Title: Homo sapiens ARHGAP35 – Rho GTPase-activating protein 35 (entries 1 to 226 of 679)

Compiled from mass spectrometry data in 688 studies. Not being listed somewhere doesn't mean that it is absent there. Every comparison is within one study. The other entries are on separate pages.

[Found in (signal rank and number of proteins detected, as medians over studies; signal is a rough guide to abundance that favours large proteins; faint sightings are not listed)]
• iPSC-derived neural cells — #430 of 8300 (1 study)
• HCCLM3 cells — #440 of 5800 (1 study)
• mesangial cells — #480 of 6800 (1 study)
• iPSC-derived neuronal cells — #520 of 7600 (1 study)
• carotid atherosclerotic plaque — #420 of 4400 (1 study)
• embryoid bodies — #580 of 7200 (1 study)
• fibroblasts (Homo sapiens with Murine respirovirus) — #580 of 7300 (1 study)
• MCF7 and T47D cells — #600 of 7400 (1 study)
• LM2 cells — #650 of 7400 (1 study)
• vertebra — #620 of 5700 (1 study)
• HFFF-TERT fibroblasts — #710 of 6900 (2 studies, 430 to 990)
• HFFF-TERT fibroblasts (Homo sapiens with Vaccinia virus) — #760 of 6900 (2 studies, 490 to 1000)
• urothelial cells — #790 of 7500 (1 study)
• skull — #650 of 5100 (1 study)
• urothelial cells (Homo sapiens with BK polyomavirus) — #810 of 7500 (1 study)
• foreskin fibroblasts — #800 of 7200 (1 study)
• ARPE-19 cells — #880 of 8300 (1 study)
• osteoblasts — #820 of 7100 (1 study)
• renal proximal tubular epithelial cells (Homo sapiens with BK polyomavirus) — #890 of 7500 (1 study)
• renal proximal tubular epithelial cells — #900 of 7500 (1 study)
• mammary xenograft tumor (Homo sapiens with Mus musculus) — #940 of 8100 (1 study)
• cervical squamous cell carcinoma cells — #880 of 6300 (1 study)
• prefrontal cortex — #1000 of 8500 (1 study)
• HFFF-TERT fibroblasts (Homo sapiens with human cytomegalovirus) — #900 of 5800 (1 study)
• premotor cortex — #720 of 3700 (1 study)
• GP2d cells — #950 of 6200 (1 study)
• hippocampal graft (Homo sapiens with Mus musculus) — #1100 of 7600 (1 study)
• D283 Med cells — #1200 of 9600 (1 study)
• vertebra bone marrow — #940 of 5400 (1 study)
• TIG-3 cells — #1100 of 6700 (1 study)
• cortical organoids — #920 of 4900 (4 studies, 650 to 2100)
• Hep3B2.1-7 cells — #1100 of 6600 (1 study)
• 1BR3-hTERT cells — #1100 of 7400 (1 study)
• cardiac fibroblasts — #840 of 3900 (1 study)
• JJN-3 cells — #1300 of 8400 (1 study)
• SNU-423 cells — #1100 of 6600 (1 study)
• cancer cell lines — #1200 of 6900 (2 studies, 930 to 1400)
• induced neurons — #1200 of 6700 (4 studies, 470 to 2700)
• MD55A3 cells — #1300 of 7700 (1 study)
• hippocampus — #960 of 4200 (3 studies, 950 to 1700)
• pluripotent stem cell-derived neurons — #960 of 4100 (1 study)
• CA1 region of hippocampus — #1100 of 5300 (1 study)
• LS1034 cells — #1300 of 7900 (1 study)
• A-498 cells — #1300 of 7400 (1 study)
• MEL202 R625G-DEG cells — #1400 of 7900 (1 study)
• 1321N1 cells — #1700 of 11000 (1 study)
• brain organoids (Homo sapiens with Oropouche virus) — #1200 of 5200 (1 study)
• OCI-Ly1 cells — #1400 of 7900 (1 study)
• HFFF2 cells — #1300 of 6700 (1 study)
• kidney tubular epithelial cells — #1600 of 9200 (1 study)
• coronary artery endothelial cells — #1100 of 4800 (1 study)
• COR-L24 cells — #1600 of 8500 (1 study)
• iPSC-derived astrocytes (Homo sapiens with JC polyomavirus) — #1500 of 7600 (1 study)
• MAST109 cells — #1700 of 8700 (1 study)
• LS180 cells — #1900 of 11000 (1 study)
• entorhinal cortex — #1300 of 4800 (1 study)
• bone marrow stromal stem cells — #1100 of 3700 (1 study)
• kidney tubulointerstitium — #1500 of 6800 (1 study)
• LNCaP AI cells — #1500 of 6700 (1 study)
• HT-29 cells — #1600 of 8000 (4 studies, 620 to 2700)
• THP-1 macrophages (Homo sapiens with Vaccinia virus) — #1600 of 7200 (1 study)
• T47D cells — #1300 of 4800 (7 studies, 1000 to 2500)
• MDA-MB-468 cells — #1500 of 6200 (4 studies, 1000 to 1900)
• NB1 cells — #1800 of 8300 (2 studies, 810 to 2700)
• white matter — #1200 of 3600 (3 studies, 180 to 2500)
• A549 cells (Homo sapiens with Influenza B virus) — #1400 of 5300 (1 study)
• A549-hACE2 cells (Homo sapiens with Severe acute respiratory syndrome coronavirus 2) — #1600 of 6700 (1 study)
• Mast97 cells — #1800 of 8700 (1 study)
• perirhinal cortex — #1400 of 4900 (1 study)
• SK-MEL-28 cells — #2000 of 11000 (1 study)
• A549-hACE2 cells — #1600 of 6700 (1 study)
• KM12L4a cells — #1500 of 5600 (1 study)
• GAMG cells — #1700 of 7000 (2 studies, 1400 to 1900)
• BT-20 cells — #1600 of 6000 (2 studies, 1200 to 1900)
• IMR-32 cells — #1100 of 3200 (1 study)
• mesenchymal stem cells — #1700 of 6900 (2 studies, 1400 to 1900)
• NALM-6 cells — #1800 of 8100 (1 study)
• BT-549 cells — #1700 of 7000 (3 studies, 1500 to 1800)
• KBM-7 cells — #1800 of 7500 (1 study)
• NCI-H1568 cells — #1700 of 7200 (1 study)
• left atrium — #1500 of 5300 (1 study)
• KCNR cells — #1900 of 8700 (1 study)
• ovarian clear cell carcinoma cells — #1600 of 6100 (1 study)
• meibomian gland carcinoma cells — #1300 of 3800 (1 study)
• hTERT RPE-1 cells — #1700 of 7100 (3 studies, 1000 to 2300)
• TEX cells — #1700 of 6800 (1 study)
• middle temporal gyrus — #1200 of 3200 (1 study)
• lentoid bodies — #2000 of 8700 (1 study)
• pelvis bone marrow — #1600 of 5500 (1 study)
• stem cell-derived cerebral organoids — #1600 of 5600 (1 study)
• pelvis — #1600 of 5400 (1 study)
• medulloblastoma — #1900 of 7700 (2 studies, 1800 to 2000)
• frontal lobe — #1200 of 3000 (1 study)
• NCI-H929 cells — #2000 of 8500 (1 study)
• Huh7 cells (Homo sapiens with MERS coronavirus) — #1800 of 6900 (1 study)
• medulloblastoma tumor — #2000 of 8300 (1 study)
• double-positive cells — #1700 of 5800 (1 study)
• SCC13 cells — #1500 of 4400 (1 study)
• nasal mucosa — #1400 of 4000 (1 study)
• iPSC-derived retinal pigment epithelium — #2000 of 7600 (1 study)
• skeletal muscle fibers — #1100 of 2400 (1 study)
• telencephalic organoids — #1700 of 5900 (1 study)
• dental pulp stem cells — #1500 of 4400 (1 study)
• A549 cells (Homo sapiens with Influenza A virus) — #2100 of 8600 (3 studies, 1200 to 3800)
• Ewing sarcoma cells — #2000 of 7300 (1 study)
• sensorimotor cortex — #1300 of 3200 (1 study)
• pericytes — #1800 of 6500 (1 study)
• neurons — #1700 of 5800 (1 study)
• soleus muscle — #1700 of 5800 (1 study)
• iPSC-derived neurons — #1900 of 6800 (6 studies, 1200 to 2500)
• Hs 578T cells — #1700 of 5600 (2 studies, 880 to 2600)
• HPAC cells — #1800 of 6100 (1 study)
• midbrain organoids — #1500 of 4400 (2 studies, 1400 to 1700)
• bone marrow mesenchymal stem cells — #1800 of 5500 (2 studies, 1700 to 1800)
• Ishikawa cells — #2000 of 6800 (1 study)
• SK-MEL-239 cells — #1600 of 4700 (1 study)
• neural progenitor cells — #2100 of 7300 (3 studies, 1800 to 2900)
• SW1990 cells — #2000 of 7000 (1 study)
• KG-1a cells — #1900 of 6000 (1 study)
• cancer-associated fibroblasts — #2000 of 6700 (2 studies, 1300 to 2700)
• iPSC-derived cortical neurons — #1800 of 5500 (2 studies, 270 to 3300)
• osteosarcoma cells — #2100 of 7100 (1 study)
• A673 cells — #1900 of 5900 (2 studies)
• U-87 MG cells — #2200 of 7900 (2 studies, 1200 to 3200)
• A549 cells (Homo sapiens with Human adenovirus C serotype 5) — #1900 of 5600 (1 study)
• Panc 10.05 cells — #1900 of 5500 (1 study)
• THP-1 macrophages — #2000 of 6300 (2 studies, 1600 to 2500)
• lung — #2600 of 9800 (2 studies, 1600 to 3500)
• MDA-MB-231-LM2 cells — #1900 of 5600 (1 study)
• mammary epithelial and breast cancer cell lines — #1700 of 4300 (1 study)
• NB4 cells — #1800 of 4900 (2 studies, 1300 to 2300)
• embryonic stem cells — #2300 of 8000 (4 studies, 960 to 4700)
• HaCaT cells — #2400 of 8400 (3 studies, 2200 to 3900)
• SaOS-2 cells — #2200 of 7000 (1 study)
• MDA-MB-231 cells — #2100 of 5900 (17 studies, middle half 1500 to 2800)
• BT-474 cells — #2000 of 5800 (4 studies, 830 to 2600)
• cerebral organoids — #2200 of 6500 (6 studies, 920 to 2900)
• TT cells — #2400 of 8100 (1 study)
• KURAMOCHI cells — #1900 of 5100 (1 study)
• gingival fibroblasts (Homo sapiens with Human alphaherpesvirus 1) — #2000 of 5200 (1 study)
• UPMM3 cells — #1600 of 3200 (1 study)
• SUM159PT cells — #2100 of 5600 (5 studies, 970 to 3700)
• pericytes (Homo sapiens with Human immunodeficiency virus 1 with Severe acute respiratory syndrome coronavirus 2) — #2200 of 6500 (1 study)
• H4 cells — #2000 of 5100 (1 study)
• giant cell tumor of bone cells — #2300 of 7000 (1 study)
• differentiated neural progenitor cells — #2100 of 5900 (1 study)
• SK-BR-3 cells — #2100 of 5600 (3 studies, 1000 to 2500)
• temporal cortex — #1900 of 4800 (2 studies, 1700 to 2200)
• UPMD2 cells — #1600 of 3200 (1 study)
• synovial fibroblasts — #2200 of 6000 (1 study)
• liver metastasis — #2400 of 7000 (1 study)
• pericytes (Homo sapiens with Severe acute respiratory syndrome coronavirus 2) — #2300 of 6500 (1 study)
• SNU-C5 cells (Homo sapiens with Escherichia coli) — #2700 of 9100 (1 study)
• iPSC-derived cardiac cells — #2300 of 6800 (1 study)
• A549 cells — #2400 of 7300 (18 studies, middle half 1700 to 3400)
• DLD-1 cells — #1900 of 4600 (7 studies, 840 to 2900)
• HaCaT cells (Homo sapiens with Human alphaherpesvirus 1) — #2200 of 5800 (1 study)
• UPMM2 cells — #1600 of 3000 (1 study)
• iPSC-derived dopaminergic neurons — #2700 of 8800 (1 study)
• SET-2 cells — #2200 of 5900 (1 study)
• cerebral cortex — #2200 of 5500 (4 studies, 1000 to 3200)
• dentate gyrus — #2000 of 4900 (1 study)
• RKO cells — #2400 of 7000 (5 studies, 1800 to 3800)
• brain — #2100 of 5100 (3 studies, 1800 to 2900)
• bone marrow mesenchymal stromal cells — #2200 of 5800 (1 study)
• SH-SY5Y cells — #2500 of 7500 (12 studies, middle half 1900 to 3200)
• cortical plate — #1500 of 2600 (1 study)
• skin fibroblasts — #2000 of 4400 (7 studies, 710 to 3200)
• hepatocytes — #2100 of 5100 (3 studies, 2100 to 3000)
• T-ALL cells — #2500 of 7500 (1 study)
• intestinal organoid monolayers (Homo sapiens with microbial community) — #2300 of 6300 (1 study)
• SNU-C5 cells — #2600 of 8000 (1 study)
• Caki-2 cells — #1700 of 3300 (1 study)
• pancreatic duct-like organoids — #2200 of 5200 (2 studies, 2100 to 2200)
• luminal progenitor cells — #2300 of 5800 (1 study)
• SCaBER cells — #2200 of 5400 (1 study)
• iPSC-derived microglia — #2500 of 6700 (2 studies, 1700 to 3200)
• neural stem cell spheroids — #1600 of 2600 (1 study)
• GSC456 glioblastoma stem cells — #2500 of 7000 (1 study)
• H1792 cells — #1600 of 2900 (1 study)
• skeletal muscle — #2200 of 5100 (1 study)
• MIA PaCa-2 cells — #2400 of 6100 (9 studies, middle half 2100 to 3400)
• HAP1 cells — #2600 of 7100 (10 studies, middle half 2500 to 2900)
• Huh7 cells (Homo sapiens with SARS coronavirus) — #2400 of 6500 (1 study)
• WM239A cells — #2600 of 7200 (1 study)
• glioblastoma tumor — #1700 of 3100 (1 study)
• bone marrow mesenchymal progenitor cells — #1800 of 3500 (1 study)
• cultured breast cell line — #2600 of 6900 (1 study)
• iPSC-derived myoblasts — #2300 of 5700 (1 study)
• right atrium — #2200 of 5200 (2 studies, 1700 to 2800)
• A549-ACE2 cells (Homo sapiens with Severe acute respiratory syndrome coronavirus 2) — #2400 of 6000 (2 studies, 1300 to 3500)
• Kasumi-1 cells — #2000 of 4200 (3 studies, 1900 to 2500)
• PeTa cells — #1900 of 3700 (1 study)
• platelets — #1800 of 3500 (3 studies, 1800 to 2300)
• MCF7-TR cells — #1700 of 3100 (1 study)
• colorectal cancer organoids — #2500 of 6300 (2 studies, 1700 to 3300)
• bronchial epithelial cells — #2300 of 5500 (1 study)
• RPE1 cells — #2200 of 5100 (2 studies, 1600 to 2900)
• neural stem cells — #2900 of 8400 (2 studies, 2000 to 3800)
• BxPC-3 cells — #1800 of 3400 (2 studies)
• prostate cancer organoids — #2700 of 7100 (1 study)
• A549-ACE2 cells — #2400 of 6000 (2 studies, 1400 to 3500)
• H9 embryonic stem cells — #2100 of 4600 (1 study)
• Ewing sarcoma xenograft tumors (Homo sapiens with Mus musculus) — #2400 of 5600 (1 study)
• bladder cancer cell lines — #2200 of 4900 (1 study)
• glioma stem cells — #2700 of 7000 (3 studies, 2400 to 3100)
• HFFF-TERT fibroblasts (Homo sapiens with Human betaherpesvirus 5) — #2500 of 6200 (1 study)
• PL-21 cells — #2400 of 5700 (1 study)
• U937 cells — #2500 of 5800 (5 studies, 940 to 3000)
• H441 cells — #2900 of 7700 (2 studies, 2000 to 3700)
• T cells — #2400 of 5400 (1 study)
• BLM cells — #2800 of 7700 (1 study)
• Calu-3 cells (Homo sapiens with Severe acute respiratory syndrome coronavirus 2) — #2800 of 7400 (4 studies, 1000 to 3900)
• UT-7 cells — #2500 of 5900 (1 study)
• placenta barrier model — #2800 of 7000 (1 study)
• retinal pigment epithelium — #2800 of 7100 (1 study)
• AsPC-1 cells — #2400 of 5300 (2 studies, 2300 to 2500)
• glioblastoma cells — #2800 of 7200 (3 studies, 1400 to 3400)
• Caco-2 cells — #2400 of 5200 (5 studies, 1700 to 3300)
• HT-1080 cells — #3100 of 8500 (2 studies, 2900 to 3200)
• DAOY cells — #2600 of 5900 (2 studies, 1500 to 3600)
• bronchial epithelial cells (Homo sapiens with Severe acute respiratory syndrome-related coronavirus) — #2500 of 5400 (1 study)
• MDA-MB-415 cells — #2100 of 4000 (1 study)
• WaGa cells (Homo sapiens with Merkel cell polyomavirus) — #2200 of 4200 (1 study)
• AC16 cells (Homo sapiens with Severe acute respiratory syndrome coronavirus 2) — #2200 of 4400 (1 study)
• MM6 cells — #2600 of 5900 (1 study)